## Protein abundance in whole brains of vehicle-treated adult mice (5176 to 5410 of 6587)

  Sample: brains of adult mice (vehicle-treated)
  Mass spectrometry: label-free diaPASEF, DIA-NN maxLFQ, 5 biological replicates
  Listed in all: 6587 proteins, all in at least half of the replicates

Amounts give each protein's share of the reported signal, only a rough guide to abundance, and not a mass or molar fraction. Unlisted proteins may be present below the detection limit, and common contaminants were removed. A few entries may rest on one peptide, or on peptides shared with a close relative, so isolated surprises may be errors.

| symbol | description | amount (ppm) | seen in |
| --- | --- | --- | --- |
| Ptpru | Receptor-type tyrosine-protein phosphatase U | 10 | 5/5 |
| Mdga2 | MAM domain-containing glycosylphosphatidylinositol anchor protein 2 | 10 | 5/5 |
| Mrps24 | Small ribosomal subunit protein uS3m | 10 | 5/5 |
| Ovca2 | Esterase OVCA2 | 10 | 5/5 |
| Bltp3a | Bridge-like lipid transfer protein family member 3A | 10 | 5/5 |
| Pcsk1 | Neuroendocrine convertase 1 | 10 | 5/5 |
| Terf2 | Telomeric repeat-binding factor 2 | 10 | 5/5 |
| Amfr | E3 ubiquitin-protein ligase AMFR | 10 | 5/5 |
| Mdga1 | MAM domain-containing glycosylphosphatidylinositol anchor protein 1 | 10 | 5/5 |
| Ncoa1 | Nuclear receptor coactivator 1 | 10 | 5/5 |
| Ankrd49 | Ankyrin repeat domain-containing protein 49 | 10 | 5/5 |
| Coq8b | Atypical kinase COQ8B, mitochondrial | 10 | 5/5 |
| Trak1 | Trafficking kinesin-binding protein 1 | 10 | 5/5 |
| Phyhd1 | Phytanoyl-CoA dioxygenase domain-containing protein 1 | 10 | 5/5 |
| Aamdc | Mth938 domain-containing protein | 10 | 5/5 |
| Tapt1 | Transmembrane anterior posterior transformation protein 1 | 10 | 5/5 |
| Ptprt | Receptor-type tyrosine-protein phosphatase T | 10 | 5/5 |
| Stt3a | Dolichyl-diphosphooligosaccharide--protein glycosyltransferase subunit STT3A | 10 | 5/5 |
| Wdcp | WD repeat and coiled-coil-containing protein | 10 | 5/5 |
| Inpp5e | Phosphatidylinositol polyphosphate 5-phosphatase type IV | 10 | 5/5 |
| Sra1 | Steroid receptor RNA activator 1 | 10 | 5/5 |
| Ptpn6 | Tyrosine-protein phosphatase non-receptor type 6 | 10 | 5/5 |
| Tax1bp3 | Tax1-binding protein 3 | 10 | 5/5 |
| Syt11 | Synaptotagmin-11 | 10 | 5/5 |
| Cdk2ap1 | Cyclin-dependent kinase 2-associated protein 1 | 10 | 5/5 |
| Smurf1 | E3 ubiquitin-protein ligase SMURF1 | 10 | 3/5 |
| Rnf121 | E3 ubiquitin ligase Rnf121 | 10 | 5/5 |
| Abcb7 | Iron-sulfur clusters transporter ABCB7, mitochondrial | 10 | 5/5 |
| Mknk1 | MAP kinase-interacting serine/threonine-protein kinase 1 | 10 | 5/5 |
| Trmt1 | tRNA (guanine(26)-N(2))-dimethyltransferase | 10 | 5/5 |
| Aqp4 | Aquaporin-4 | 10 | 5/5 |
| Fam171a1 | Family with sequence similarity 171, member A1 | 10 | 5/5 |
| Rpf2 | Ribosome production factor 2 homolog | 10 | 5/5 |
| Trhde | Thyrotropin-releasing hormone-degrading ectoenzyme | 10 | 5/5 |
| Gtf2b | Transcription initiation factor IIB | 10 | 5/5 |
| Ptprk | Receptor-type tyrosine-protein phosphatase kappa | 10 | 5/5 |
| Rabggtb | Geranylgeranyl transferase type-2 subunit beta | 10 | 5/5 |
| Spag7 | Sperm-associated antigen 7 | 10 | 5/5 |
| Unc45a | Protein unc-45 homolog A | 10 | 5/5 |
| Ssbp2 | Single-stranded DNA-binding protein 2 | 10 | 5/5 |
| Tmem132e | Transmembrane protein 132E | 10 | 5/5 |
| Tbc1d5 | TBC1 domain family member 5 | 10 | 5/5 |
| Dhrs11 | Dehydrogenase/reductase SDR family member 11 | 10 | 5/5 |
| Ebp | 3-beta-hydroxysteroid-Delta(8),Delta(7)-isomerase | 10 | 5/5 |
| Fgfr1op2 | FGFR1 oncogene partner 2 homolog | 10 | 4/5 |
| Rpusd2 | Pseudouridylate synthase RPUSD2 | 10 | 5/5 |
| Ophn1 | Oligophrenin-1 | 10 | 5/5 |
| Camk1g | Calcium/calmodulin-dependent protein kinase type 1G | 10 | 5/5 |
| Nup43 | Nucleoporin Nup43 | 10 | 5/5 |
| Dohh | Deoxyhypusine hydroxylase | 10 | 5/5 |
| Tbc1d9 | TBC1 domain family member 9 | 10 | 5/5 |
| Fbxo10 | F-box only protein 10 | 10 | 5/5 |
| Naa20 | N-alpha-acetyltransferase 20 | 10 | 5/5 |
| Gga2 | ADP-ribosylation factor-binding protein GGA2 | 10 | 5/5 |
| Atrn | Attractin | 10 | 5/5 |
| Grin3a | Glutamate receptor ionotropic, NMDA 3A | 10 | 5/5 |
| Sdf2 | Stromal cell-derived factor 2 | 10 | 5/5 |
| Ighg2b | Immunoglobulin heavy constant gamma 2B | 10 | 3/5 |
| Csmd1 | CUB and sushi domain-containing protein 1 | 10 | 5/5 |
| Ipo8 | Importin-8 | 10 | 5/5 |
| Ppil4 | Peptidyl-prolyl cis-trans isomerase-like 4 | 10 | 5/5 |
| Cbfb | Core-binding factor subunit beta | 10 | 5/5 |
| Coq7 | NADPH-dependent 3-demethoxyubiquinone 3-hydroxylase, mitochondrial | 10 | 5/5 |
| Kpna2 | Importin subunit alpha-1 | 10 | 5/5 |
| Sowahc | Ankyrin repeat domain-containing protein SOWAHC | 10 | 5/5 |
| Trmt5 | tRNA (guanine(37)-N(1))-methyltransferase | 10 | 5/5 |
| Myo9a | Unconventional myosin-IXa | 10 | 5/5 |
| Dhrs7b | Dehydrogenase/reductase SDR family member 7B | 10 | 5/5 |
| Sgsm3 | Small G protein signaling modulator 3 | 10 | 5/5 |
| Bcl2 | Apoptosis regulator Bcl-2 | 10 | 5/5 |
| Fam210b | Protein FAM210B, mitochondrial | 10 | 5/5 |
| Nrp2 | Neuropilin-2 | 9.9 | 5/5 |
| Plxna3 | Plexin-A3 | 9.9 | 5/5 |
| Man1a2 | Mannosyl-oligosaccharide 1,2-alpha-mannosidase IB | 9.9 | 5/5 |
| Mycbp | c-Myc-binding protein | 9.9 | 5/5 |
| Mrps10 | Small ribosomal subunit protein uS10m | 9.9 | 5/5 |
| Rlbp1 | Retinaldehyde-binding protein 1 | 9.9 | 4/5 |
| Pals1 | Protein PALS1 | 9.9 | 5/5 |
| Bltp2 | Bridge-like lipid transfer protein family member 2 | 9.9 | 5/5 |
| Lzts1 | Leucine zipper putative tumor suppressor 1 | 9.9 | 5/5 |
| Lsm14b | Protein LSM14 homolog B | 9.9 | 5/5 |
| Plcd3 | 1-phosphatidylinositol 4,5-bisphosphate phosphodiesterase delta-3 | 9.9 | 5/5 |
| Cntnap5a | Contactin-associated protein like 5-1 | 9.9 | 5/5 |
| B4gat1 | Beta-1,4-glucuronyltransferase 1 | 9.9 | 5/5 |
| Cdk7 | Cyclin-dependent kinase 7 | 9.9 | 5/5 |
| Dus2 | tRNA-dihydrouridine(20) synthase [NAD(P)+]-like | 9.9 | 5/5 |
| Ints4 | Integrator complex subunit 4 | 9.8 | 5/5 |
| Kif16b/Stard9 | Kinesin-like protein KIF16B | 9.8 | 5/5 |
| Edem3 | ER degradation-enhancing alpha-mannosidase-like protein 3 | 9.8 | 5/5 |
| Snx14 | Sorting nexin-14 | 9.8 | 5/5 |
| Ascc3 | Activating signal cointegrator 1 complex subunit 3 | 9.8 | 5/5 |
| Amz2 | Archaemetzincin-2 | 9.8 | 5/5 |
| Fbln1 | Fibulin-1 | 9.8 | 5/5 |
| Parn | Poly(A)-specific ribonuclease PARN | 9.8 | 5/5 |
| Ptpn3 | Tyrosine-protein phosphatase non-receptor type 3 | 9.8 | 5/5 |
| Polr2e | DNA-directed RNA polymerases I, II, and III subunit RPABC1 | 9.8 | 5/5 |
| Rnf112 | RING finger protein 112 | 9.8 | 5/5 |
| Inhca | Inhibitor of carbonic anhydrase | 9.7 | 5/5 |
| Ankib1 | Ankyrin repeat and IBR domain-containing protein 1 | 9.7 | 5/5 |
| Saal1 | Protein SAAL1 | 9.7 | 5/5 |
| Cpeb4/Cpeb3/Cpeb2 | Cytoplasmic polyadenylation element-binding protein 4 | 9.7 | 5/5 |
| Dop1b | Protein DOP1B | 9.7 | 5/5 |
| Casp6 | Caspase-6 | 9.7 | 5/5 |
| Fcho2 | F-BAR domain only protein 2 | 9.7 | 5/5 |
| Kiaa0319l | Dyslexia-associated protein KIAA0319-like protein | 9.7 | 5/5 |
| Mad2l1 | Mitotic spindle assembly checkpoint protein MAD2A | 9.7 | 5/5 |
| Itgb1bp1 | Integrin beta-1-binding protein 1 | 9.7 | 5/5 |
| Cyp2j9 | unspecific monooxygenase | 9.6 | 5/5 |
| Tpd52l1 | Tumor protein D53 | 9.6 | 5/5 |
| Chd1l | Chromodomain-helicase-DNA-binding protein 1-like | 9.6 | 5/5 |
| Retreg2 | Reticulophagy regulator 2 | 9.6 | 5/5 |
| Sf3b4 | Splicing factor 3B subunit 4 | 9.6 | 5/5 |
| Focad | Focadhesin | 9.6 | 5/5 |
| Kcnt1 | Potassium channel subfamily T member 1 | 9.6 | 5/5 |
| Fam118a | Protein FAM118A | 9.6 | 5/5 |
| D17h6s53e | Uncharacterized protein C6orf47 homolog | 9.6 | 5/5 |
| Sin3a | Paired amphipathic helix protein Sin3a | 9.5 | 5/5 |
| Senp8 | Sentrin-specific protease 8 | 9.5 | 5/5 |
| Qpct | Glutaminyl-peptide cyclotransferase | 9.5 | 5/5 |
| Mib1 | E3 ubiquitin-protein ligase MIB1 | 9.5 | 5/5 |
| Cpsf3 | Cleavage and polyadenylation specificity factor subunit 3 | 9.5 | 5/5 |
| Or6d15 | Olfactory receptor | 9.5 | 5/5 |
| Pnisr | Arginine/serine-rich protein PNISR | 9.5 | 5/5 |
| Celf3 | CUGBP Elav-like family member 3 | 9.5 | 5/5 |
| Znf22 | Zinc finger protein 22 | 9.5 | 5/5 |
| Selenow | Selenoprotein W | 9.5 | 5/5 |
| Birc2 | Baculoviral IAP repeat-containing protein 2 | 9.5 | 5/5 |
| Ndufaf6 | NADH dehydrogenase (ubiquinone) complex I, assembly factor 6 | 9.5 | 5/5 |
| Slc1a1 | Excitatory amino acid transporter 3 | 9.4 | 5/5 |
| Clip4 | CAP-Gly domain-containing linker protein 4 | 9.4 | 5/5 |
| Qsox1 | Sulfhydryl oxidase 1 | 9.4 | 5/5 |
| Ints11 | Integrator complex subunit 11 | 9.4 | 5/5 |
| Slc35e1 | Solute carrier family 35 member E1 | 9.4 | 5/5 |
| Chmp2b | Charged multivesicular body protein 2b | 9.4 | 5/5 |
| Ivns1abp | Influenza virus NS1A-binding protein homolog | 9.4 | 5/5 |
| Cd99l2 | CD99 antigen-like protein 2 | 9.4 | 5/5 |
| Nop58 | Nucleolar protein 58 | 9.4 | 5/5 |
| Zcchc18 | Zinc finger CCHC domain-containing protein 18 | 9.4 | 5/5 |
| Nid1 | Nidogen-1 | 9.4 | 5/5 |
| Ydjc | Carbohydrate deacetylase | 9.4 | 5/5 |
| Ctr9 | RNA polymerase-associated protein CTR9 homolog | 9.4 | 5/5 |
| Fut11 | GDP-fucose protein O-fucosyltransferase 4 | 9.4 | 5/5 |
| Cnnm3 | Metal transporter CNNM3 | 9.4 | 5/5 |
| Pnkp | Bifunctional polynucleotide phosphatase/kinase | 9.4 | 5/5 |
| Sugct | Succinyl-CoA:glutarate CoA-transferase | 9.4 | 4/5 |
| Polr2m | DNA-directed RNA polymerase II subunit GRINL1A | 9.4 | 5/5 |
| Dusp14 | Dual specificity protein phosphatase 14 | 9.4 | 5/5 |
| Carmil3 | Capping protein, Arp2/3 and myosin-I linker protein 3 | 9.3 | 5/5 |
| Mtnd5 | NADH-ubiquinone oxidoreductase chain 5 | 9.3 | 5/5 |
| B3galnt1 | UDP-GalNAc:beta-1,3-N-acetylgalactosaminyltransferase 1 | 9.3 | 5/5 |
| Eif2ak2 | Interferon-induced, double-stranded RNA-activated protein kinase | 9.3 | 5/5 |
| Frmpd4 | FERM and PDZ domain-containing protein 4 | 9.3 | 5/5 |
| Chchd3 | MICOS complex subunit Mic19 | 9.3 | 5/5 |
| Dock5 | Dedicator of cytokinesis protein 5 | 9.3 | 5/5 |
| Mtfmt | Methionyl-tRNA formyltransferase, mitochondrial | 9.2 | 5/5 |
| Rtn2 | Reticulon-2 | 9.2 | 5/5 |
| Ccdc50 | Coiled-coil domain-containing protein 50 | 9.2 | 5/5 |
| Gpalpp1 | GPALPP motifs-containing protein 1 | 9.2 | 5/5 |
| Cdc73 | Parafibromin | 9.2 | 5/5 |
| Gtf3c4 | General transcription factor 3C polypeptide 4 | 9.2 | 5/5 |
| Toe1 | Target of EGR1 protein 1 | 9.2 | 5/5 |
| Dact3 | Dapper homolog 3 | 9.2 | 5/5 |
| Slc5a7 | High affinity choline transporter 1 | 9.2 | 5/5 |
| Trappc3 | Trafficking protein particle complex subunit 3 | 9.2 | 5/5 |
| Rexo2 | Oligoribonuclease, mitochondrial | 9.2 | 5/5 |
| Stx4 | Syntaxin-4 | 9.2 | 5/5 |
| Galnt2 | Polypeptide N-acetylgalactosaminyltransferase 2 | 9.2 | 5/5 |
| Mterf2 | Transcription termination factor 2, mitochondrial | 9.2 | 5/5 |
| Arhgef10 | Rho guanine nucleotide exchange factor 10 | 9.1 | 5/5 |
| Hax1 | HCLS1-associated protein X-1 | 9.1 | 5/5 |
| Caskin2 | Caskin-2 | 9.1 | 5/5 |
| Bace1 | Beta-secretase 1 | 9.1 | 5/5 |
| C9 | Complement component C9 | 9.1 | 5/5 |
| Bod1 | Biorientation of chromosomes in cell division protein 1 | 9.1 | 5/5 |
| Trak2 | Trafficking protein, kinesin binding 2 | 9.1 | 5/5 |
| Ankrd45 | Ankyrin repeat domain-containing protein 45 | 9.1 | 5/5 |
| Slc12a4 | Solute carrier family 12 member 4 | 9.1 | 3/5 |
| Ighg2c | Immunoglobulin heavy constant gamma 2C | 9.1 | 5/5 |
| Cav1 | Caveolin-1 | 9.1 | 5/5 |
| Chchd7 | Coiled-coil-helix-coiled-coil-helix domain-containing protein 7 | 9.1 | 4/5 |
| Ephb3 | Ephrin type-B receptor 3 | 9.1 | 5/5 |
| Ano10 | Anoctamin-10 | 9.1 | 5/5 |
| Nudt12 | NAD-capped RNA hydrolase NUDT12 | 9.1 | 5/5 |
| Chlsn | Cholesin | 9.1 | 5/5 |
| Spata2l | Spermatogenesis-associated protein 2-like protein | 9.1 | 5/5 |
| Otud7b/Otud7a | OTU domain-containing protein 7B | 9 | 5/5 |
| Dennd5b | DENN domain-containing protein 5B | 9 | 5/5 |
| Gramd4 | GRAM domain-containing protein 4 | 9 | 4/5 |
| Samd14 | Sterile alpha motif domain-containing protein 14 | 9 | 5/5 |
| Uri1 | Unconventional prefoldin RPB5 interactor | 9 | 5/5 |
| Gas2l1 | GAS2-like protein 1 | 9 | 5/5 |
| Tgoln1 | Trans-Golgi network integral membrane protein 1 | 9 | 5/5 |
| Iglon5 | IgLON family member 5 | 9 | 5/5 |
| Sgk3 | Serine/threonine-protein kinase Sgk3 | 9 | 4/5 |
| Lrch3 | DISP complex protein LRCH3 | 9 | 5/5 |
| Nckap1l | Nck-associated protein 1-like | 9 | 5/5 |
| Golph3 | Golgi phosphoprotein 3 | 9 | 5/5 |
| Tmem181a | Transmembrane protein 181A | 9 | 5/5 |
| Cdc42ep1 | Cdc42 effector protein 1 | 9 | 5/5 |
| Timm23 | Mitochondrial import inner membrane translocase subunit Tim23 | 8.9 | 5/5 |
| Tmppe | Transmembrane protein with metallophosphoesterase domain | 8.9 | 5/5 |
| Bicd2 | Protein bicaudal D homolog 2 | 8.9 | 5/5 |
| Aaas | Aladin | 8.9 | 5/5 |
| Aldh16a1 | Aldehyde dehydrogenase family 16 member A1 | 8.9 | 5/5 |
| Usp33 | Ubiquitin carboxyl-terminal hydrolase 33 | 8.9 | 5/5 |
| Rdh13 | Retinol dehydrogenase 13 | 8.9 | 5/5 |
| Apoo | MICOS complex subunit Mic26 | 8.9 | 4/5 |
| Pmvk | Phosphomevalonate kinase | 8.9 | 5/5 |
| Stradb | STE20-related kinase adapter protein beta | 8.9 | 5/5 |
| Mta3 | Metastasis-associated protein MTA3 | 8.9 | 5/5 |
| Pfn3 | Profilin-3 | 8.9 | 5/5 |
| Gatad2a | Transcriptional repressor p66 alpha | 8.9 | 5/5 |
| Cnih3 | Protein cornichon homolog 3 | 8.9 | 5/5 |
| Cherp | Calcium homeostasis endoplasmic reticulum protein | 8.9 | 5/5 |
| Sowaha | Ankyrin repeat domain-containing protein SOWAHA | 8.9 | 5/5 |
| Lrrc1 | Leucine-rich repeat-containing protein 1 | 8.9 | 5/5 |
| Pdcl | Phosducin-like protein | 8.8 | 5/5 |
| Cdc34 | Ubiquitin-conjugating enzyme E2 R1 | 8.8 | 5/5 |
| Nol9 | Polynucleotide 5'-hydroxyl-kinase NOL9 | 8.8 | 5/5 |
| Srpra | Signal recognition particle receptor subunit alpha | 8.8 | 5/5 |
| Fads2 | Acyl-CoA 6-desaturase | 8.8 | 5/5 |
| Apbb1ip | Amyloid beta A4 precursor protein-binding family B member 1-interacting protein | 8.8 | 5/5 |
| Dcaf11 | DDB1- and CUL4-associated factor 11 | 8.8 | 5/5 |
| Adcy3 | Adenylate cyclase type 3 | 8.8 | 5/5 |
| Dyrk1a | Dual specificity tyrosine-phosphorylation-regulated kinase 1A | 8.8 | 5/5 |
| Cfap298 | Cilia- and flagella-associated protein 298 | 8.8 | 5/5 |
| Ugdh | UDP-glucose 6-dehydrogenase | 8.8 | 5/5 |
| Rbm15 | RNA-binding protein 15 | 8.8 | 5/5 |
| Thra | Thyroid hormone receptor alpha | 8.8 | 5/5 |
| Tti1 | TELO2-interacting protein 1 homolog | 8.8 | 5/5 |
| Ston2 | Stonin-2 | 8.8 | 5/5 |
| Raly | RNA-binding protein Raly | 8.8 | 5/5 |
| Xrn1 | 5'-3' exoribonuclease 1 | 8.8 | 5/5 |
| Kdelr1/Kdelr2 | ER lumen protein-retaining receptor 1 | 8.8 | 5/5 |
| Sin3b | Paired amphipathic helix protein Sin3b | 8.8 | 5/5 |